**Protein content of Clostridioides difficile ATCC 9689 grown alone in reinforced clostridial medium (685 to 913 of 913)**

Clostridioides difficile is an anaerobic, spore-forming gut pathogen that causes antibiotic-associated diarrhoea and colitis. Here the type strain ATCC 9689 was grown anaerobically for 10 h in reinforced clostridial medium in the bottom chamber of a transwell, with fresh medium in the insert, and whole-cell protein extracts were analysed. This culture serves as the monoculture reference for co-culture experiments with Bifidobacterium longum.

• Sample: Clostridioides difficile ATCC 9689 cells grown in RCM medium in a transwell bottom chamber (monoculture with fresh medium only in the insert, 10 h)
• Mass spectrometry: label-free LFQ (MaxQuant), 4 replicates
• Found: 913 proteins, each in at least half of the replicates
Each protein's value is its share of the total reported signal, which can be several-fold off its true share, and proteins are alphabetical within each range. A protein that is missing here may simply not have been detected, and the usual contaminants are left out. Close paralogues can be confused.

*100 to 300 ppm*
Oligopeptide transporter ATP-binding protein (appD); ABC transporter ATP-binding protein (CDIF1296T_00291); Uncharacterized protein (CDIF1296T_00400); SpoOJ/ParA/ParB/repB family protein (CDIF1296T_01086); Transcriptional regulator (CDIF1296T_01344); Oligopeptide transporter (CDIF1296T_01470); Putative secreted protein (CDIF1296T_01567); Citrate lyase beta subunit (CDIF1296T_01722); Aspartate kinase (CDIF1296T_02023); Hydrolase (CDIF1296T_02700); Carbon starvation (CDIF1296T_02728); UPF0210 protein CDIF1296T_02754 (CDIF1296T_02754); UPF0237 protein CDIF1296T_02755 (CDIF1296T_02755); Purine nucleoside phosphorylase (CDIF1296T_02771); DeoR family transcriptional regulator (CDIF1296T_02992); Putative transcriptional regulator (CDIF1296T_phi171); Deoxyribose-phosphate aldolase (deoC); D-aminoacyl-tRNA deacylase (dtd); Energy-coupling factor transporter ATP-binding protein EcfA (ecfA); Exodeoxyribonuclease III (exoA); Flagellar motor switch protein FliG (fliG); Glucokinase (glcK).
Uroporphyrinogen III methylase (hemD); Hypoxanthine phosphoribosyltransferase (hpt_2); Methionine aminopeptidase (map2); Transcription antitermination protein NusB (nusB); Phosphomannomutase/phosphoglycerate mutase (pgm2); Spermidine/putrescine import ATP-binding protein PotA (potA); Ribonuclease HII (rnhB); 50S ribosomal protein L31 (rpmE); SsrA-binding protein (smpB); veg.

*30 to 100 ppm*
Gamma-aminobutyrate metabolism dehydratase/isomerase (abfD); Acetyl-coenzyme A carboxylase carboxyl transferase subunit alpha (accA); ATP-dependent helicase/nuclease subunit A (addA); Homocitrate synthase (aksA); Argininosuccinate lyase (argH); Shikimate kinase (aroK); Carbamoyl-phosphate synthase large chain (carB_2); Glycosyl transferase (CDIF1296T_00034); Transcriptional regulator (CDIF1296T_00097); RNA-binding protein (CDIF1296T_00263); Amidohydrolase (CDIF1296T_00264); Oxidoreductase, NAD/FAD binding subunit (CDIF1296T_00298); Uncharacterized protein (CDIF1296T_00399); SAM dependent methyltransferase (CDIF1296T_00577); tRNA (Uracil-5-)-methyltransferase (CDIF1296T_00602); Serine-type D-Ala-D-Ala carboxypeptidase (CDIF1296T_00674); Peptidase (CDIF1296T_00684); Phosphoribulokinase/uridine kinase (CDIF1296T_00716); Uncharacterized protein (CDIF1296T_00747).
GntR family transcriptional regulator (CDIF1296T_00808); Reductase (CDIF1296T_00873); TPR domain-containing protein (CDIF1296T_00882); Iron-sulfur protein (CDIF1296T_00900); Amino acid ABC transporter substrate-binding protein (CDIF1296T_00919); ATP-dependent RNA helicase (CDIF1296T_00930); Aconitate hydratase A (CDIF1296T_01000); Isocitrate/3-isopropylmalate dehydrogenase (CDIF1296T_01001); Cell surface protein (CDIF1296T_01011); Periplasmic molybdate-binding protein/domain protein (CDIF1296T_01034); Uncharacterized protein (CDIF1296T_01063); Aminotransferase (CDIF1296T_01084); ABC transporter substrate-binding protein (CDIF1296T_01090); Nucleic acid-binding protein (CDIF1296T_01099); Cell surface protein (CDIF1296T_01142); Phage protein (CDIF1296T_01156); LysR family transcriptional regulator (CDIF1296T_01178); ABC transporter ATP-binding/permease (CDIF1296T_01183); Peptidase (CDIF1296T_01185).
Solute-binding lipoprotein (CDIF1296T_01205); Cell wall hydrolase (CDIF1296T_01209); Penicillin-binding protein (CDIF1296T_01222); GntR family transcriptional regulator (CDIF1296T_01244); Zn-finger-like nucleic acid binding protein (CDIF1296T_01251); Uncharacterized protein (CDIF1296T_01292); Glycosyltransferase (CDIF1296T_01293); Ribosome biogenesis GTPase A (CDIF1296T_01324); YlxR domain-containing protein (CDIF1296T_01376); Peptidase (CDIF1296T_01389); GntR family transcriptional regulator (CDIF1296T_01449); Oxidoreductase (CDIF1296T_01460); Uncharacterized protein (CDIF1296T_01466); Iron-sulfur protein (CDIF1296T_01538); Phage infection protein (CDIF1296T_01541); Uncharacterized protein (CDIF1296T_01551); ABC transporter permease (CDIF1296T_01600); Polysaccharide deacetylase (CDIF1296T_01630); GntR family transcriptional regulator (CDIF1296T_01696).
Tellurium resistance protein (CDIF1296T_01714); Tellurium resistance protein (CDIF1296T_01718); Uncharacterized protein (CDIF1296T_01779); RelA/SpoT domain-containing protein (CDIF1296T_01796); Hydantoinase (CDIF1296T_01807); Ferrous iron transport protein A (CDIF1296T_01840); Cell surface-associated cysteine protease (CDIF1296T_01846); Methylase (CDIF1296T_01910); Regulatory protein (CDIF1296T_01943); Phosphoglycerate mutase (CDIF1296T_01947); Gas vesicle protein (CDIF1296T_01983); ABC transporter substrate-binding protein (CDIF1296T_02069); Uncharacterized protein (CDIF1296T_02151); Cell division protein FtsZ (CDIF1296T_02190); Molybdenum-binding subunit of oxidoreductase (CDIF1296T_02194); ATP-dependent RNA helicase (CDIF1296T_02202); Vancomycin b-type resistance protein vanW (CDIF1296T_02251); Putative integral membrane protein (CDIF1296T_02254); Alanine--tRNA ligase (CDIF1296T_02265).
Cell surface protein (CDIF1296T_02296); Esterase (CDIF1296T_02309); ABC transporter ATP-binding/permease (CDIF1296T_02315); CDIF1296T_02359; ABC transporter substrate-binding protein (CDIF1296T_02423); DrsE domain-containing protein (CDIF1296T_02483); MarR family transcriptional regulator (CDIF1296T_02524); CRISPR-associated autoregulator, Cst2 family (CDIF1296T_02575); L-asparaginase (CDIF1296T_02640); CDIF1296T_02682; Putative methyltransferase (CDIF1296T_02684); Alkaline shock protein (CDIF1296T_02687); Amino acid permease (CDIF1296T_02739); Regulatory protein (CDIF1296T_02816); Regulator of the sigma(E) factor (CDIF1296T_02868); Cell surface protein (CDIF1296T_02875); Capsular polysaccharide biosynthesis glycosyl transferase (CDIF1296T_02908); Cell surface protein (CDIF1296T_02920); Flavodoxin (CDIF1296T_02964).
Oxidoreductase (CDIF1296T_02998); Hydrolase (CDIF1296T_03000); Dipeptidase (CDIF1296T_03005); Uncharacterized protein (CDIF1296T_03073); Thioredoxin (CDIF1296T_03114); Cell surface protein (CDIF1296T_03300); Nitroreductase (CDIF1296T_03315); Uncharacterized protein (CDIF1296T_03363); Putative gluconeogenesis factor (CDIF1296T_03506); Exported carboxy-terminal processing protease (CDIF1296T_03571); Cytidine and deoxycytidylate deaminase (CDIF1296T_03593); Deoxyribonuclease (CDIF1296T_03657); DNA replication protein DnaC (CDIF1296T_03780); Putative prophage repressor (CDIF1296T_03848); Peptidase A2 domain-containing protein (CDIF1296T_phi140); Cytidylate kinase (cmk); Phosphopentomutase (deoB); Glycerol dehydratase (dhaB1); LexA repressor (dinR).
DNA integrity scanning protein DisA (disA); Chromosomal replication initiator protein DnaA (dnaA); 1-deoxy-D-xylulose 5-phosphate reductoisomerase (dxr); Fructose-6-phosphate aldolase 2 (fsaB); DNA translocase (ftsK); Ribosomal RNA small subunit methyltransferase G (gidB); Glycogen synthase (glgA); Glucose-1-phosphate adenylyltransferase (glgC); RNA polymerase sigma-54 factor (glnF); Glycine reductase complex component B subunits alpha and beta (grdE); hflX; ATP phosphoribosyltransferase (hisG); Indolepyruvate oxidoreductase subunit IorA (iorA); 4-diphosphocytidyl-2-C-methyl-D-erythritol kinase (ipk); 2-C-methyl-D-erythritol 2,4-cyclodiphosphate synthase (ispF); Ribosomal RNA small subunit methyltransferase A (ksgA); Aspartokinase (lysC); Methylglyoxal synthase (mgsA); Cell shape-determining protein MreC (mreC).
5-methylthioadenosine/S-adenosylhomocysteine nucleosidase (mtnN); Probable endonuclease 4 (nfo); Bifunctional NAD(P)H-hydrate repair enzyme (nnrD); Coenzyme A disulfide reductase (nox); ADP-ribose pyrophosphatase (nudF); Spermidine/putrescine ABC transporter substrate-binding protein (potD); PrdE protein (prdE_2); Amidophosphoribosyltransferase (purF); Phosphoribosylformylglycinamidine cyclo-ligase (purG); Carbamoyl-phosphate synthase small chain (pyrAA2); Orotidine 5-phosphate decarboxylase (pyrF); Riboflavin biosynthesis protein RibD (ribD); UDP-glucose 6-dehydrogenase (rkpK); Probable dual-specificity RNA methyltransferase RlmN (rlmN); Ion-translocating oxidoreductase complex subunit D (rnfD); Ribonuclease R (rnr); SelB translation factor (selB); Aliphatic sulfonate ABC transporter substrate-binding protein (ssuA); Succinate-semialdehyde dehydrogenase (NAD(P)+) (sucD).
Toxin A (tcdA); Probable tRNA sulfurtransferase (thiI); Homoserine kinase (thrB); tRNA 5-hydroxyuridine methyltransferase (trmR); Thioredoxin reductase (trxB2); UvrABC system protein B (uvrB); RNA-binding protein (yhbY); Nucleotide-binding protein CDIF1296T_03507 (yvcJ); Z ring-associated protein ZapA (zapA).

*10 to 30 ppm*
Uncharacterized protein (CDIF1296T_00317); Uncharacterized protein (CDIF1296T_00748); Amino acid ABC transporter ATP-binding protein (CDIF1296T_00921); Heavy-metal binding protein (CDIF1296T_01206); Phage-related cell wall hydrolase (CDIF1296T_02290); ABC transporter ATP-binding/permease (CDIF1296T_02316); Protein tyrosine/serine phosphatase (CDIF1296T_02380); ABC transporter permease (CDIF1296T_02476); Solo B3/4 domain-containing protein (CDIF1296T_02510); UBA/THIF-type NAD/FAD binding protein (CDIF1296T_02601); FAD:protein FMN transferase (CDIF1296T_02606); Capsular polysaccharide biosynthesis protein (CDIF1296T_02907); Oxidoreductase (CDIF1296T_02965); Peptidase (CDIF1296T_03291); MazG-like family protein (CDIF1296T_03791); Uncharacterized protein (CDIF1296T_phi146); Putative transcriptional regulator (CDIF1296T_phi167); Transcriptional regulator CtsR (ctsR); O-acetylhomoserine sulfhydrylase (cysD).
Rqc2 homolog RqcH (fbpA); Flagellar protein (fliS2); Glycine/sarcosine/betaine reductase complex component C subunit alpha (grdD); Guanine deaminase (guaD); ATP phosphoribosyltransferase regulatory subunit (hisZ); Methionine import ATP-binding protein MetN (metN); Transcription-repair-coupling factor (mfd); Glutamate racemase (murI); Peptide chain release factor 2 (prfB); Pur operon repressor (purR); DNA repair protein RadA (radA); Ribosomal protein S12 methylthiotransferase RimO (rimO); 50S ribosomal protein L33 (rpmG); Holliday junction ATP-dependent DNA helicase RuvB (ruvB); DNA topoisomerase 1 (topA); Flavoprotein (wrbA).

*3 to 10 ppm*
Pyrophosphokinase (CDIF1296T_01291).